## CCDC88A (Coiled-coil domain containing 88A), Chlorocebus sabaeus [A0A0D9RNW0]

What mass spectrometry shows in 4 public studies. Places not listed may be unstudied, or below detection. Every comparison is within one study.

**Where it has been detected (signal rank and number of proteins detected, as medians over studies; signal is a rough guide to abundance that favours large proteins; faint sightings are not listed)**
• Vero E6 cells: #2100 of 5100 (2 studies, 1400 to 2700)
• Vero E6 cells (Chlorocebus sabaeus with Severe acute respiratory syndrome coronavirus 2): #2600 of 4400 (3 studies, 1200 to 2700)
• COS-7 cells: #4400 of 7900 (1 study)